== Protein content of healthy human carotid artery wall ==

Carotid arteries were taken at autopsy from people who died by suicide or trauma and had no cardiovascular disease. These arteries served as healthy controls in a study of atherosclerotic plaques. The whole tissue was ground in liquid nitrogen, extracted in detergent buffer and digested with trypsin, and proteins were quantified by spectral counting.

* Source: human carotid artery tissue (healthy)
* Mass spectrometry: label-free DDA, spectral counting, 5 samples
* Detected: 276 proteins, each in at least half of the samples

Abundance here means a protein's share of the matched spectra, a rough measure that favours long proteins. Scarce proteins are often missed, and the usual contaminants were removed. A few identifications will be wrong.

symbol	protein_name	share (%)	detected_in
ALB	Albumin	11	5/5
FLNA	Filamin-A	4.1	5/5
VCAN	Versican core protein	2.9	5/5
C3	Complement C3	2.1	5/5
HBB	Hemoglobin subunit beta	1.7	5/5
TF	Serotransferrin	1.7	5/5
ANXA2	Annexin A2	1.7	5/5
SERPINA1	Alpha-1-antitrypsin	1.5	5/5
COL6A3	Collagen alpha-3(VI) chain	1.5	5/5
P0DOX5	Immunoglobulin gamma-1 heavy chain	1.3	5/5
HBA1	Hemoglobin subunit alpha	1.3	5/5
HSPG2	Basement membrane-specific heparan sulfate proteoglycan core protein	1.3	5/5
IGKC	Immunoglobulin kappa constant	1.2	5/5
ACAN	Aggrecan core protein	1.2	5/5
TAGLN	Transgelin	1.2	5/5
IGLC2/IGLC3	Immunoglobulin lambda constant 2	1.2	5/5
POSTN	Periostin	1.2	5/5
VIM	Vimentin	1.1	5/5
ACTN4	Alpha-actinin-4	1.1	5/5
EFEMP1	EGF-containing fibulin-like extracellular matrix protein 1	0.98	5/5
MFGE8	Lactadherin	0.98	5/5
PKM	Pyruvate kinase PKM	0.94	5/5
GAPDH	Glyceraldehyde-3-phosphate dehydrogenase	0.93	5/5
ENO1	Alpha-enolase	0.93	5/5
COL14A1	Collagen alpha-1(XIV) chain	0.9	5/5
ANXA5	Annexin A5	0.9	5/5
FN1	Fibronectin	0.88	5/5
VCL	Vinculin	0.84	5/5
CFB	Complement factor B	0.83	5/5
TAGLN2	Transgelin-2	0.82	5/5
APOA1	Apolipoprotein A-I	0.81	5/5
HP	Haptoglobin	0.76	5/5
C9	Complement component C9	0.72	5/5
CAP1	Adenylyl cyclase-associated protein 1	0.7	5/5
ANXA1	Annexin A1	0.7	5/5
CA3	Carbonic anhydrase 3	0.68	5/5
ACTG1	Actin, cytoplasmic 2	0.65	5/5
TPM1	Tropomyosin alpha-1 chain	0.63	5/5
LUM	Lumican	0.63	5/5
VTN	Vitronectin	0.63	5/5
CLU	Clusterin	0.62	5/5
SERPINA3	Alpha-1-antichymotrypsin	0.62	5/5
HPX	Hemopexin	0.58	5/5
AOC3	Amine oxidase [copper-containing] 3	0.57	5/5
LBP	Lipopolysaccharide-binding protein	0.57	5/5
PLS3	Plastin-3	0.56	5/5
MYH11	Myosin-11	0.56	3/5
FGA	Fibrinogen alpha chain	0.55	5/5
CFH	Complement factor H	0.55	5/5
ADH1B	All-trans-retinol dehydrogenase [NAD(+)] ADH1B	0.54	5/5
GSN	Gelsolin	0.52	5/5
BGN	Biglycan	0.48	5/5
ACTN1	Alpha-actinin-1	0.48	5/5
APOH	Beta-2-glycoprotein 1	0.47	5/5
FBN1	Fibrillin-1	0.47	5/5
FGB	Fibrinogen beta chain	0.46	5/5
PRELP	Prolargin	0.46	5/5
ITGB1	Integrin beta-1	0.45	5/5
PGK1	Phosphoglycerate kinase 1	0.44	5/5
HSPA1A/HSPA1B	Heat shock 70 kDa protein 1A	0.43	5/5
MSN	Moesin	0.43	5/5
LDHA	L-lactate dehydrogenase A chain	0.42	5/5
SOD3	Extracellular superoxide dismutase [Cu-Zn]	0.42	5/5
LGALS1	Galectin-1	0.42	5/5
MFAP4	Microfibril-associated glycoprotein 4	0.4	5/5
COL6A1	Collagen alpha-1(VI) chain	0.4	4/5
PPIA	Peptidyl-prolyl cis-trans isomerase A	0.4	5/5
S100A6	Protein S100-A6	0.4	5/5
ALDOA	Fructose-bisphosphate aldolase A	0.38	5/5
PGM5	Phosphoglucomutase-like protein 5	0.38	5/5
GC	Vitamin D-binding protein	0.38	5/5
C5	Complement C5	0.38	5/5
TPI1	Triosephosphate isomerase	0.37	5/5
CP	Ceruloplasmin	0.37	5/5
CNN1	Calponin-1	0.36	5/5
FGG	Fibrinogen gamma chain	0.35	5/5
ANXA6	Annexin A6	0.35	5/5
TLN1	Talin-1	0.33	5/5
OGN	Mimecan	0.33	5/5
A2M	Alpha-2-macroglobulin	0.33	5/5
CALM1/CALM2/CALM3	Calmodulin-1	0.32	5/5
APOE	Apolipoprotein E	0.31	5/5
IGHM	Immunoglobulin heavy constant mu	0.31	5/5
GSTP1	Glutathione S-transferase P	0.31	5/5
IGHG2	Immunoglobulin heavy constant gamma 2	0.3	5/5
COL18A1	Collagen alpha-1(XVIII) chain	0.3	5/5
C4A	Complement C4-A	0.3	5/5
HSPB1	Heat shock protein beta-1	0.3	5/5
PEBP1	Phosphatidylethanolamine-binding protein 1	0.29	5/5
HSPA5	Endoplasmic reticulum chaperone BiP	0.29	5/5
CFL1	Cofilin-1	0.29	5/5
TPM4	Tropomyosin alpha-4 chain	0.28	5/5
PSAP	Prosaposin	0.28	5/5
MYL6	Myosin light polypeptide 6	0.28	5/5
PARK7	Parkinson disease protein 7	0.28	5/5
ORM1	Alpha-1-acid glycoprotein 1	0.28	5/5
PFN1	Profilin-1	0.28	5/5
PRDX1	Peroxiredoxin-1	0.27	5/5
AQP1	Aquaporin-1	0.27	5/5
YWHAZ	14-3-3 protein zeta/delta	0.26	5/5
APCS	Serum amyloid P-component	0.26	5/5
IGHA1	Immunoglobulin heavy constant alpha 1	0.26	5/5
COL6A2	Collagen alpha-2(VI) chain	0.26	5/5
APOA4	Apolipoprotein A-IV	0.26	4/5
CDH13	Cadherin-13	0.25	5/5
IGHG3	Immunoglobulin heavy constant gamma 3	0.23	5/5
APOB	Apolipoprotein B-100	0.23	4/5
FABP4	Fatty acid-binding protein, adipocyte	0.23	5/5
ATP5F1B	ATP synthase F(1) complex subunit beta, mitochondrial	0.23	5/5
HSP90B1	Endoplasmin	0.22	5/5
PRDX6	Peroxiredoxin-6	0.22	5/5
PGAM1	Phosphoglycerate mutase 1	0.21	5/5
S100A11	Protein S100-A11	0.21	5/5
CD9	CD9 antigen	0.2	5/5
MDH1	Malate dehydrogenase, cytoplasmic	0.2	5/5
A1BG	Alpha-1B-glycoprotein	0.19	5/5
C6	Complement component C6	0.18	5/5
P0DOX8	Immunoglobulin lambda-1 light chain	0.18	5/5
CA1	Carbonic anhydrase 1	0.18	5/5
RSU1	Ras suppressor protein 1	0.18	5/5
GDI2	Rab GDP dissociation inhibitor beta	0.18	5/5
LDHB	L-lactate dehydrogenase B chain	0.17	5/5
HSPA8	Heat shock cognate 71 kDa protein	0.16	5/5
SERPINF1	Pigment epithelium-derived factor	0.16	5/5
ACTR3	Actin-related protein 3	0.16	4/5
CSRP1	Cysteine and glycine-rich protein 1	0.16	5/5
SOD1	Superoxide dismutase [Cu-Zn]	0.16	5/5
TKT	Transketolase	0.16	5/5
ALDH1A1	Aldehyde dehydrogenase 1A1	0.15	5/5
LGALS3BP	Galectin-3-binding protein	0.15	5/5
ITIH4	Inter-alpha-trypsin inhibitor heavy chain H4	0.15	5/5
CRP	C-reactive protein	0.14	5/5
HSP90AA1	Heat shock protein HSP 90-alpha	0.14	5/5
FMOD	Fibromodulin	0.14	5/5
ITIH1	Inter-alpha-trypsin inhibitor heavy chain H1	0.14	5/5
COL12A1	Collagen alpha-1(XII) chain	0.14	5/5
LYZ	Lysozyme C	0.14	5/5
AMY1A/AMY1B/AMY1C	Alpha-amylase 1A	0.13	5/5
AHNAK	Neuroblast differentiation-associated protein AHNAK	0.13	5/5
APOA2	Apolipoprotein A-II	0.13	5/5
DPYSL3	Dihydropyrimidinase-related protein 3	0.13	5/5
S100A8	Protein S100-A8	0.13	5/5
LRG1	Leucine-rich alpha-2-glycoprotein	0.13	5/5
P4HB	Protein disulfide-isomerase	0.13	3/5
MYH9	Myosin-9	0.13	4/5
SAA1	Serum amyloid A-1 protein	0.13	5/5
PRDX2	Peroxiredoxin-2	0.12	5/5
DSTN	Destrin	0.12	5/5
MCAM	Cell surface glycoprotein MUC18	0.12	5/5
C8A	Complement component C8 alpha chain	0.12	4/5
ANXA4	Annexin A4	0.12	5/5
FHL1	Four and a half LIM domains protein 1	0.11	4/5
CALD1	Caldesmon	0.11	5/5
HBD	Hemoglobin subunit delta	0.11	5/5
CUTA	Protein CutA	0.11	5/5
YWHAQ	14-3-3 protein theta	0.11	5/5
ARHGDIA	Rho GDP-dissociation inhibitor 1	0.1	5/5
TGFBI	Transforming growth factor-beta-induced protein ig-h3	0.1	5/5
FBLN1	Fibulin-1	0.1	4/5
MYL9	Myosin regulatory light polypeptide 9	0.1	5/5
ESD	S-formylglutathione hydrolase	0.096	5/5
FBLN5	Fibulin-5	0.096	5/5
THBS1	Thrombospondin-1	0.093	5/5
AMBP	Protein AMBP	0.093	5/5
FABP3	Fatty acid-binding protein, heart	0.091	4/5
YWHAE	14-3-3 protein epsilon	0.089	4/5
TINAGL1	Tubulointerstitial nephritis antigen-like	0.087	4/5
AGT	Angiotensinogen	0.085	4/5
LTBP4	Latent-transforming growth factor beta-binding protein 4	0.084	4/5
FERMT2	Fermitin family homolog 2	0.084	3/5
YWHAB	14-3-3 protein beta/alpha	0.083	5/5
HTRA1	Serine protease HTRA1	0.082	3/5
C1QC	Complement C1q subcomponent subunit C	0.081	5/5
WDR87	WD repeat-containing protein 87	0.077	4/5
ANXA3	Annexin A3	0.074	4/5
S100A4	Protein S100-A4	0.074	4/5
C8B	Complement component C8 beta chain	0.072	4/5
CALR	Calreticulin	0.072	4/5
F9	Coagulation factor IX	0.071	5/5
PLTP	Phospholipid transfer protein	0.071	3/5
PARVA	Alpha-parvin	0.07	4/5
ANXA11	Annexin A11	0.069	3/5
PPBP	Platelet basic protein	0.068	5/5
YWHAG	14-3-3 protein gamma	0.067	3/5
LCP1	Plastin-2	0.066	5/5
CD81	CD81 antigen	0.066	5/5
RAP1B	Ras-related protein Rap-1b	0.064	5/5
IQGAP1	Ras GTPase-activating-like protein IQGAP1	0.063	3/5
LAMA5	Laminin subunit alpha-5	0.062	3/5
EEF2	Elongation factor 2	0.061	4/5
CRYZ	Quinone oxidoreductase	0.061	4/5
CAVIN1	Caveolae-associated protein 1	0.061	3/5
C8G	Complement component C8 gamma chain	0.061	4/5
MYH10	Myosin-10	0.06	3/5
CORO1C	Coronin-1C	0.06	4/5
DPYSL2	Dihydropyrimidinase-related protein 2	0.059	4/5
GPD1	Glycerol-3-phosphate dehydrogenase [NAD(+)], cytoplasmic	0.059	4/5
AEBP1	Adipocyte enhancer-binding protein 1	0.059	3/5
RNH1	Ribonuclease inhibitor	0.058	3/5
CTSB	Cathepsin B	0.057	5/5
CRIP2	Cysteine-rich protein 2	0.056	5/5
ELANE	Neutrophil elastase	0.056	5/5
C7	Complement component C7	0.055	4/5
SOD2	Superoxide dismutase [Mn], mitochondrial	0.053	4/5
GPI	Glucose-6-phosphate isomerase	0.053	3/5
CYB5R3	NADH-cytochrome b5 reductase 3	0.051	3/5
B2M	Beta-2-microglobulin	0.051	5/5
EEF1A1/EEF1A1P5	Elongation factor 1-alpha 1	0.05	4/5
C4BPA	C4b-binding protein alpha chain	0.049	3/5
TTR	Transthyretin	0.048	4/5
NIBAN1	Protein Niban 1	0.048	3/5
ENO2	Gamma-enolase	0.048	5/5
GNB1	Guanine nucleotide-binding protein G(I)/G(S)/G(T) subunit beta-1	0.048	5/5
TPM2	Tropomyosin beta chain	0.047	5/5
FRMPD3	FERM and PDZ domain-containing protein 3	0.046	3/5
ITGA1	Integrin alpha-1	0.044	3/5
ACTR2	Actin-related protein 2	0.044	3/5
TTN	Titin	0.044	4/5
KNG1	Kininogen-1	0.044	4/5
STOM	Stomatin	0.044	3/5
ALDOC	Fructose-bisphosphate aldolase C	0.043	4/5
TALDO1	Transaldolase	0.043	4/5
S100A12	Protein S100-A12	0.043	4/5
AZGP1	Zinc-alpha-2-glycoprotein	0.043	4/5
ITIH2	Inter-alpha-trypsin inhibitor heavy chain H2	0.043	4/5
SELENBP1	Methanethiol oxidase	0.043	3/5
LAMP1	Lysosome-associated membrane glycoprotein 1	0.043	4/5
CFHR1	Complement factor H-related protein 1	0.043	5/5
EMILIN1	EMILIN-1	0.043	4/5
COL4A2	Collagen alpha-2(IV) chain	0.042	5/5
H2AJ	Histone H2A.J	0.042	3/5
UBA1	Ubiquitin-like modifier-activating enzyme 1	0.041	3/5
IGFBP7	Insulin-like growth factor-binding protein 7	0.04	3/5
EIF5A	Eukaryotic translation initiation factor 5A-1	0.038	3/5
ADH5	Alcohol dehydrogenase class-3	0.038	3/5
HRG	Histidine-rich glycoprotein	0.037	4/5
SERPING1	Plasma protease C1 inhibitor	0.037	4/5
PDIA6	Protein disulfide-isomerase A6	0.037	3/5
PLG	Plasminogen	0.035	4/5
PGM1	Phosphoglucomutase-1	0.035	3/5
MACF1	Microtubule-actin cross-linking factor 1, isoforms 1/2/3/4/5	0.033	5/5
ITGA5	Integrin alpha-5	0.033	4/5
TMSB4X	Thymosin beta-4	0.031	4/5
P0DOX2	Immunoglobulin alpha-2 heavy chain	0.03	4/5
SPTBN1	Spectrin beta chain, non-erythrocytic 1	0.03	3/5
CTSD	Cathepsin D	0.03	3/5
SAA2	Serum amyloid A-2 protein	0.03	3/5
CPB2	Carboxypeptidase B2	0.029	4/5
RAC1	Ras-related C3 botulinum toxin substrate 1	0.028	3/5
RHOA	Transforming protein RhoA	0.028	3/5
MTPN	Myotrophin	0.028	3/5
S100A10	Protein S100-A10	0.026	4/5
NNMT	Nicotinamide N-methyltransferase	0.026	4/5
VCP	Transitional endoplasmic reticulum ATPase	0.026	3/5
TXN	Thioredoxin	0.025	3/5
UBR4	E3 ubiquitin-protein ligase UBR4	0.023	3/5
CAND1	Cullin-associated NEDD8-dissociated protein 1	0.022	3/5
LMOD1	Leiomodin-1	0.022	3/5
IGHV3-15	Immunoglobulin heavy variable 3-15	0.021	4/5
LRP1	Prolow-density lipoprotein receptor-related protein 1	0.021	3/5
LTF	Lactotransferrin	0.02	3/5
CLIC1	Chloride intracellular channel protein 1	0.02	3/5
CARMIL3	Capping protein, Arp2/3 and myosin-I linker protein 3	0.02	3/5
FLNB	Filamin-B	0.02	3/5
CD36	Platelet glycoprotein 4	0.019	3/5
CFL2	Cofilin-2	0.019	3/5
ARFGEF3	Brefeldin A-inhibited guanine nucleotide-exchange protein 3	0.019	3/5
SACS	Sacsin	0.019	3/5
HSPD1	60 kDa heat shock protein, mitochondrial	0.019	3/5
FTL	Ferritin light chain	0.018	3/5
CA2	Carbonic anhydrase 2	0.018	3/5
GNAI2	Guanine nucleotide-binding protein G(i) subunit alpha-2	0.015	3/5
CD44	CD44 antigen	0.015	3/5
PLEC	Plectin	0.015	3/5
TLN2	Talin-2	0.014	3/5
AHSG	Alpha-2-HS-glycoprotein	0.014	3/5

The values are each protein's share of the total spectra, not absolute amounts. The list mixes plasma proteins such as albumin, complement, transferrin, immunoglobulins and hemoglobin with wall components: smooth-muscle cytoskeletal proteins (filamin-A, transgelin, tropomyosin, myosin-11) and matrix proteins (versican, perlecan, aggrecan, type VI and XIV collagens, periostin, lumican). The plasma and red-cell proteins probably come from blood and interstitial fluid held in the tissue. Because the tissue was collected post mortem, some proteins may be affected by the interval before sampling.